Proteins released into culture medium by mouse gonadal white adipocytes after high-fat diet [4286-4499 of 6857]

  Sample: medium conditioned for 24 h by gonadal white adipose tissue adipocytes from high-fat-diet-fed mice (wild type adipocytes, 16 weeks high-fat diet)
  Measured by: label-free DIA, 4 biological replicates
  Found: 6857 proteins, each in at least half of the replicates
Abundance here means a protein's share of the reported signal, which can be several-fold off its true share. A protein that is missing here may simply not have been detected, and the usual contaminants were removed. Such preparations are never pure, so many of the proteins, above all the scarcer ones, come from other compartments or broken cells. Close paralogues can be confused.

rank	gene_name	protein	abundance (ppm)	found_in	usual_location
4286	Eml1	Echinoderm microtubule-associated protein-like 1	12	4/4	cytoplasm and perinuclear region
4287	Sun2	SUN domain-containing protein 2	12	4/4	nucleus and endosome membrane
4288	Slc8a1	Sodium/calcium exchanger 1	12	4/4	cell membrane
4289	Ipo11	Importin-11	12	4/4	cytoplasm and nucleus
4290	Svil	Supervillin	12	4/4	cell membrane and cytoplasm
4291	Gprin3	G protein-regulated inducer of neurite outgrowth 3	12	4/4	
4292	Gdpd1	Lysophospholipase D GDPD1	12	4/4	cytoplasm and membrane
4293	Rgs3	Regulator of G-protein signaling 3	12	3/4	cytoplasm and cell membrane
4294	Uckl1	Uridine-cytidine kinase-like 1	12	4/4	cytoplasm and nucleus
4295	Fap	Prolyl endopeptidase FAP	12	4/4	cell surface and cell membrane
4296	Thoc2	THO complex subunit 2	11	4/4	nucleus and cytoplasm
4297	Agpat4	1-acyl-sn-glycerol-3-phosphate acyltransferase delta	11	4/4	endoplasmic reticulum
4298	Exoc7	Exocyst complex component 7	11	4/4	cytoplasm and cytosol
4299	Taco1	Translational activator of cytochrome c oxidase 1	11	4/4	mitochondrion
4300	Samd9l	Sterile alpha motif domain-containing protein 9-like	11	4/4	early endosome and mitochondrion
4301	Dnah1	Dynein axonemal heavy chain 1	11	3/4	cytoplasm and cytoskeleton
4302	Rpf2	Ribosome production factor 2 homolog	11	4/4	nucleus and nucleolus
4303	Pex5	Peroxisomal targeting signal 1 receptor	11	4/4	cytoplasm and cytosol
4304	Exosc2	Exosome complex component RRP4	11	4/4	cytoplasm and nucleus
4305	Ahctf1	Protein ELYS	11	4/4	chromosome and centromere
4306	Marchf5	E3 ubiquitin-protein ligase MARCHF5	11	4/4	mitochondrion and endoplasmic reticulum
4307	Ostm1	Osteopetrosis-associated transmembrane protein 1	11	4/4	lysosome
4308	Tmem106b	Transmembrane protein 106B	11	4/4	late endosome membrane and lysosome
4309	Lto1	Protein LTO1 homolog	11	4/4	nucleus
4310	Agap3	Arf-GAP with GTPase, ANK repeat and PH domain-containing protein 3	11	4/4	cytoplasm
4311	Tmod1	Tropomodulin-1	11	4/4	cytoplasm and cytoskeleton
4312	Btc	Probetacellulin	11	4/4	secreted and extracellular space
4313	Gas7	Growth arrest-specific protein 7	11	4/4	cytoplasm
4314	Pdk3	[Pyruvate dehydrogenase (acetyl-transferring)] kinase isozyme 3, mitochondrial	11	4/4	mitochondrion
4315	Ppp1r11	E3 ubiquitin-protein ligase PPP1R11	11	4/4	
4316	Pip4k2c	Phosphatidylinositol 5-phosphate 4-kinase type-2 gamma	11	4/4	endoplasmic reticulum and cytoplasm
4317	C9orf72	Guanine nucleotide exchange factor C9orf72 homolog	11	4/4	nucleus and cytoplasm
4318	Treml1	Trem-like transcript 1 protein	11	4/4	cell membrane and cytoplasm
4319	Ghitm	Growth hormone-inducible transmembrane protein	11	4/4	mitochondrion
4320	Acbd5	Acyl-CoA-binding domain-containing protein 5	11	4/4	peroxisome
4321	Mfap1a	Microfibrillar-associated protein 1A	11	4/4	nucleus
4322	Cc2d1b	Coiled-coil and C2 domain-containing protein 1B	11	4/4	nucleus
4323	Nubp1	Cytosolic Fe-S cluster assembly factor NUBP1	11	4/4	cytoplasm and nucleus
4324	Pacs2	Phosphofurin acidic cluster sorting protein 2	11	4/4	endoplasmic reticulum and mitochondrion
4325	Dbn1	Drebrin	11	4/4	cytoplasm and cell projection
4326	Ovca2	Esterase OVCA2	11	4/4	
4327	Csnk1g3	Casein kinase I isoform gamma-3	11	4/4	cytoplasm
4328	Gpaa1	GPI-anchor transamidase component GPAA1	11	4/4	endoplasmic reticulum
4329	Dcaf7	DDB1- and CUL4-associated factor 7	11	4/4	cytoplasm and nucleus
4330	Jmjd6	Bifunctional arginine demethylase and lysyl-hydroxylase JMJD6	11	4/4	nucleus and nucleoplasm
4331	Plpp1	Phospholipid phosphatase 1	11	4/4	cell membrane and apical cell membrane
4332	Rnf186	E3 ubiquitin-protein ligase RNF186	11	4/4	endoplasmic reticulum
4333	Nudt16l1	Tudor-interacting repair regulator protein	11	4/4	nucleus
4334	Pus7	Pseudouridylate synthase 7 homolog	11	4/4	nucleus
4335	Gstp2	Glutathione S-transferase P 2	11	3/4	
4336	Golga7	Golgin subfamily A member 7	11	4/4	Golgi
4337	Hbs1l	HBS1-like protein	11	4/4	cytoplasm
4338	Cnot10	CCR4-NOT transcription complex subunit 10	11	4/4	cytoplasm and nucleus
4339	Negr1	Neuronal growth regulator 1	11	4/4	cell membrane
4340	Gpx3	Glutathione peroxidase 3	11	4/4	secreted
4341	Dennd6a	Protein DENND6A	11	4/4	recycling endosome and cytoplasm
4342	Fbxl20	F-box/LRR-repeat protein 20	11	4/4	cytoplasm
4343	Tubb4a	Tubulin beta-4A chain	11	4/4	cytoplasm and cytoskeleton
4344	Ascc3	Activating signal cointegrator 1 complex subunit 3	11	4/4	nucleus and cytoplasm
4345	Lyz1	Lysozyme C-1	11	4/4	secreted
4346	Mtss1	Protein MTSS 1	11	4/4	cytoplasm and cytoskeleton
4347	Fas	Tumor necrosis factor receptor superfamily member 6	11	4/4	cell membrane and membrane raft
4348	Mogat1	2-acylglycerol O-acyltransferase 1	11	4/4	endoplasmic reticulum
4349	Akt1s1	Proline-rich AKT1 substrate 1	11	4/4	cytoplasm and cytosol
4350	Evi5l	Ecotropic viral integration site 5 like	11	4/4	
4351	Kiaa2013	Uncharacterized protein KIAA2013	11	4/4	membrane
4352	Dus3l	tRNA-dihydrouridine(47) synthase [NAD(P)(+)]-like	11	4/4	
4353	Dlg2	Disks large homolog 2	11	3/4	cell membrane and postsynaptic density
4354	Mrpl37	Large ribosomal subunit protein mL37	11	4/4	mitochondrion
4355	Gga2	ADP-ribosylation factor-binding protein GGA2	11	4/4	Golgi and endosome membrane
4356	Dhx30	ATP-dependent RNA helicase DHX30	11	4/4	cytoplasm and mitochondrion
4357	Mapk12	Mitogen-activated protein kinase 12	11	4/4	cytoplasm and nucleus
4358	Tram1	Translocating chain-associated membrane protein 1	11	4/4	endoplasmic reticulum
4359	Epb42	Protein 4.2	11	4/4	cell membrane and cytoplasm
4360	Prpf4	U4/U6 small nuclear ribonucleoprotein Prp4	11	4/4	nucleus
4361	Papola	Poly(A) polymerase alpha	11	4/4	nucleus
4362	P2rx7	P2X purinoceptor 7	11	4/4	cell membrane
4363	Nup43	Nucleoporin Nup43	11	4/4	chromosome and centromere
4364	Tmem38b	Trimeric intracellular cation channel type B	11	4/4	endoplasmic reticulum
4365	Cyp2d22	Cytochrome P450	11	4/4	
4366	Slc30a7	Zinc transporter 7	11	4/4	Golgi and cytoplasmic vesicle
4367	Pim2	Serine/threonine-protein kinase pim-2	11	3/4	
4368	Chdh	Choline dehydrogenase, mitochondrial	11	4/4	mitochondrion
4369	R3hdm4	R3H domain containing 4	11	4/4	
4370	Ppp2r5b	Serine/threonine-protein phosphatase 2A 56 kDa regulatory subunit beta isoform	11	4/4	cytoplasm
4371	Tomm6	Mitochondrial import receptor subunit TOM6 homolog	11	4/4	mitochondrion
4372	Pank4	4'-phosphopantetheine phosphatase	11	4/4	cytoplasm
4373	Eif5a2	Eukaryotic translation initiation factor 5A-2	11	3/4	cytoplasm and nucleus
4374	Ranbp10	Ran-binding protein 10	11	4/4	cytoplasm and nucleus
4375	Flrt3	Leucine-rich repeat transmembrane protein FLRT3	11	4/4	cell membrane and presynaptic cell membrane
4376	Rabggtb	Geranylgeranyl transferase type-2 subunit beta	11	4/4	
4377	Poglut3	Protein O-glucosyltransferase 3	11	4/4	endoplasmic reticulum
4378	Adam17	Disintegrin and metalloproteinase domain-containing protein 17	11	4/4	cell membrane and secreted
4379	Aarsd1	Alanyl-tRNA editing protein Aarsd1	11	4/4	cytoplasm
4380	Acss1	Acetyl-coenzyme A synthetase 2-like, mitochondrial	11	4/4	mitochondrion
4381	Tk2	Thymidine kinase 2, mitochondrial	11	4/4	mitochondrion
4382	Fgfr1	Fibroblast growth factor receptor 1	11	4/4	cell membrane and nucleus
4383	Pml	Protein PML	11	4/4	nucleus and nucleoplasm
4384	Capn12	Calpain-12	11	3/4	
4385	Myoz3	Myozenin-3	11	4/4	cytoplasm and myofibril
4386	Dhfr	Dihydrofolate reductase	11	4/4	mitochondrion and cytoplasm
4387	Atad1	Outer mitochondrial transmembrane helix translocase	11	4/4	mitochondrion and peroxisome
4388	Syvn1	E3 ubiquitin-protein ligase synoviolin	11	4/4	endoplasmic reticulum
4389	Pfkm	ATP-dependent 6-phosphofructokinase, muscle type	11	4/4	cytoplasm and cell projection
4390	Mob2	MOB kinase activator 2	11	4/4	nucleus and cytoplasm
4391	Ap1g2	AP-1 complex subunit gamma-like 2	11	4/4	Golgi and cytoplasmic vesicle membrane
4392	Lsm12	Protein LSM12	11	4/4	cytoplasm
4393	Ddx3y	ATP-dependent RNA helicase DDX3Y	11	4/4	cytoplasm and nucleus
4394	Ubap1	Ubiquitin-associated protein 1	11	4/4	cytoplasm and cytosol
4395	Ppp1r1a	Protein phosphatase 1 regulatory subunit 1A	11	4/4	
4396	Coq3	Ubiquinone biosynthesis O-methyltransferase, mitochondrial	11	4/4	mitochondrion
4397	Rel	Proto-oncogene c-Rel	11	4/4	nucleus
4398	Cadps	Calcium-dependent secretion activator 1	11	3/4	synapse and cytoplasmic vesicle
4399	Tspan15	Tetraspanin-15	11	4/4	cell membrane and late endosome membrane
4400	Scaf4	SR-related and CTD-associated factor 4	11	4/4	nucleus
4401	Efcab11	EF-hand calcium-binding domain-containing protein 11	11	3/4	
4402	Rufy3	Protein RUFY3	11	4/4	cytoplasm and endomembrane system
4403	Tapt1	Transmembrane anterior posterior transformation protein 1	11	4/4	cytoplasm and cytoskeleton
4404	Slc6a6	Sodium- and chloride-dependent taurine transporter	11	3/4	cell membrane
4405	Sympk	Symplekin	11	4/4	cytoplasm and cytoskeleton
4406	Bola3	BolA-like protein 3	11	4/4	mitochondrion
4407	Sowahc	Ankyrin repeat domain-containing protein SOWAHC	11	4/4	
4408	Robo4	Roundabout homolog 4	11	4/4	
4409	Osgep	tRNA N6-adenosine threonylcarbamoyltransferase	11	4/4	cytoplasm and nucleus
4410	Card11	Caspase recruitment domain-containing protein 11	11	4/4	cytoplasm and membrane raft
4411	Coa3	Cytochrome c oxidase assembly factor 3 homolog, mitochondrial	11	4/4	mitochondrion
4412	Hlcs	Biotin--protein ligase	11	4/4	cytoplasm and mitochondrion
4413	Elac2	Zinc phosphodiesterase ELAC protein 2	11	4/4	mitochondrion and nucleus
4414	Cpt1b	Carnitine O-palmitoyltransferase 1, muscle isoform	11	4/4	mitochondrion
4415	Taok1	Serine/threonine-protein kinase TAO1	11	4/4	cytoplasm
4416	Pnpla6	Patatin-like phospholipase domain-containing protein 6	11	4/4	endoplasmic reticulum
4417	Rrp1	Ribosomal RNA processing protein 1 homolog A	11	4/4	nucleus and nucleolus
4418	Gmds	GDP-mannose 4,6 dehydratase	11	4/4	
4419	Rabgef1	Rab5 GDP/GTP exchange factor	11	4/4	cytoplasm and early endosome
4420	Igfbp3	Insulin-like growth factor-binding protein 3	11	4/4	secreted
4421	Prg2	Bone marrow proteoglycan	11	4/4	secreted
4422	Sspn	Sarcospan	11	4/4	cell membrane and sarcolemma
4423	Yipf6	Protein YIPF6	11	4/4	Golgi
4424	Dpagt1	UDP-N-acetylglucosamine--dolichyl-phosphate N-acetylglucosaminephosphotransferase	11	4/4	endoplasmic reticulum
4425	Mapda	N6-Methyl-AMP deaminase	11	4/4	
4426	Slco1a4	Solute carrier organic anion transporter family member 1A4	11	3/4	cell membrane
4427	Clec2d	C-type lectin domain family 2 member D	11	4/4	cell membrane
4428	Yif1a	Protein YIF1A	11	4/4	endoplasmic reticulum and Golgi
4429	Pcdh1	Protocadherin 1	11	4/4	
4430	Mfsd10	Major facilitator superfamily domain-containing protein 10	11	4/4	nucleus and cell membrane
4431	Fam8a1	Family with sequence similarity 8, member A1	11	4/4	
4432	Btaf1	B-TFIID TATA-box binding protein associated factor 1	11	4/4	
4433	Ndst1	Bifunctional heparan sulfate N-deacetylase/N-sulfotransferase 1	11	4/4	Golgi
4434	Fnbp4	Formin-binding protein 4	11	4/4	
4435	Reep3	Receptor expression-enhancing protein 3	11	4/4	endoplasmic reticulum
4436	Wdsub1	WD repeat, SAM and U-box domain-containing protein 1	11	4/4	
4437	Srpra	Signal recognition particle receptor subunit alpha	11	4/4	endoplasmic reticulum
4438	Atrn	Attractin	11	4/4	cell membrane
4439	Pnkp	Bifunctional polynucleotide phosphatase/kinase	11	4/4	nucleus
4440	Sh3pxd2a	SH3 and PX domain-containing protein 2A	11	4/4	cytoplasm and cell projection
4441	Gid4	Glucose-induced degradation protein 4 homolog	11	3/4	
4442	Ogfod3	2-oxoglutarate and iron-dependent oxygenase domain-containing protein 3	11	4/4	membrane
4443	Fkbp8	Peptidyl-prolyl cis-trans isomerase FKBP8	11	4/4	mitochondrion
4444	Ltn1	E3 ubiquitin-protein ligase listerin	11	4/4	cytoplasm and cytosol
4445	S100a8	Protein S100-A8	11	4/4	secreted and cytoplasm
4446	Rfc3	Replication factor C subunit 3	11	4/4	nucleus
4447	Sycp3	Synaptonemal complex protein 3	11	4/4	nucleus and chromosome
4448	1600014C10Rik	RIKEN cDNA 1600014C10 gene	11	3/4	
4449	Pcyox1l	Prenylcysteine oxidase 1-like	10	4/4	secreted
4450	Atp6v1b1	V-type proton ATPase subunit B, kidney isoform	10	4/4	apical cell membrane and basolateral cell membrane
4451	Prp4k	Serine/threonine-protein kinase PRP4 homolog	10	4/4	nucleus and chromosome
4452	Hdac6	Protein deacetylase HDAC6	10	4/4	cytoplasm and cytoskeleton
4453	Abcc4	ATP-binding cassette sub-family C member 4	10	4/4	basolateral cell membrane and apical cell membrane
4454	Srd5a3	Polyprenal reductase	10	4/4	endoplasmic reticulum
4455	Numb	Protein numb homolog	10	4/4	cell membrane and endosome membrane
4456	Daam1	Disheveled-associated activator of morphogenesis 1	10	4/4	cytoplasm and cytoskeleton
4457	Rgs19	Regulator of G-protein signaling 19	10	4/4	membrane
4458	Sh3tc1	SH3 domain and tetratricopeptide repeats 1	10	4/4	
4459	Itpr2	Inositol 1,4,5-trisphosphate-gated calcium channel ITPR2	10	4/4	endoplasmic reticulum and cytoplasmic vesicle
4460	Ints3	Integrator complex subunit 3	10	4/4	nucleus and cytoplasm
4461	Fmnl2	Formin-like protein 2	10	4/4	
4462	Pitpnm1	Membrane-associated phosphatidylinositol transfer protein 1	10	4/4	cytoplasm and Golgi
4463	Alox15	Polyunsaturated fatty acid lipoxygenase ALOX15	10	4/4	cytoplasm and cytosol
4464	Ldlrap1	Low density lipoprotein receptor adapter protein 1	10	4/4	cytoplasm
4465	Ergic2	Endoplasmic reticulum-Golgi intermediate compartment protein 2	10	4/4	endoplasmic reticulum and Golgi
4466	Tab1	TGF-beta-activated kinase 1 and MAP3K7-binding protein 1	10	3/4	cytoplasm and cytosol
4467	Myd88	Myeloid differentiation primary response protein MyD88	10	4/4	cytoplasm and nucleus
4468	Q9D937	Uncharacterized protein C11orf98 homolog	10	3/4	
4469	Rarres2	Retinoic acid receptor responder protein 2	10	4/4	secreted
4470	Tbc1d5	TBC1 domain family member 5	10	4/4	endosome membrane and cytoplasmic vesicle
4471	Map2k3	Dual specificity mitogen-activated protein kinase kinase 3	10	4/4	
4472	Zc3h4	Zinc finger CCCH domain-containing protein 4	10	4/4	chromosome
4473	Pex7	Peroxisomal targeting signal 2 receptor	10	4/4	cytoplasm and cytosol
4474	Prkab1	5'-AMP-activated protein kinase subunit beta-1	10	4/4	
4475	Rhot2	Mitochondrial Rho GTPase 2	10	4/4	mitochondrion
4476	Plekha5	Pleckstrin homology domain containing, family A member 5	10	3/4	
4477	Zc3hav1	Zinc finger CCCH-type antiviral protein 1	10	4/4	cytoplasm and nucleus
4478	Tmco3	Transmembrane and coiled-coil domains 3	10	4/4	
4479	Stk16	Serine/threonine-protein kinase 16	10	4/4	cytoplasm and perinuclear region
4480	Nudt13	NAD(P)H pyrophosphatase NUDT13, mitochondrial	10	4/4	mitochondrion
4481	Bcat1	Branched-chain-amino-acid aminotransferase, cytosolic	10	4/4	cytoplasm
4482	Sppl2a	Signal peptide peptidase-like 2A	10	4/4	late endosome membrane and lysosome
4483	Cacna2d1	Voltage-dependent calcium channel subunit alpha-2/delta-1	10	4/4	membrane and cell membrane
4484	Myo9b	Unconventional myosin-IXb	10	4/4	cytoplasm and cell cortex
4485	Tigar	Fructose-2,6-bisphosphatase TIGAR	10	4/4	cytoplasm and nucleus
4486	Nemf	Ribosome quality control complex subunit NEMF	10	4/4	cytoplasm and cytosol
4487	Yes1	Tyrosine-protein kinase Yes	10	4/4	cell membrane and cytoplasm
4488	Mta1	Metastasis-associated protein MTA1	10	4/4	nucleus and cytoplasm
4489	Ercc6l2	DNA excision repair protein ERCC-6-like 2	10	3/4	nucleus and cytoplasm
4490	Mcmbp	Mini-chromosome maintenance complex-binding protein	10	4/4	nucleus
4491	Iqcb1	IQ calmodulin-binding motif-containing protein 1	10	3/4	cytoplasm and cytoskeleton
4492	Nipsnap1	Protein NipSnap homolog 1	10	4/4	mitochondrion
4493	Ctnnbip1	Beta-catenin-interacting protein 1	10	3/4	cytoplasm and nucleus
4494	Wwp2	NEDD4-like E3 ubiquitin-protein ligase WWP2	10	4/4	nucleus
4495	Cyfip2	Cytoplasmic FMR1-interacting protein 2	10	4/4	cytoplasm and nucleus
4496	Unc45a	Protein unc-45 homolog A	10	4/4	cytoplasm and perinuclear region
4497	Nubpl	Iron-sulfur cluster transfer protein NUBPL	10	4/4	mitochondrion
4498	Grcc10	Protein C10	10	4/4	cytoplasm
4499	Prkaa1	5'-AMP-activated protein kinase catalytic subunit alpha-1	10	4/4	cytoplasm and nucleus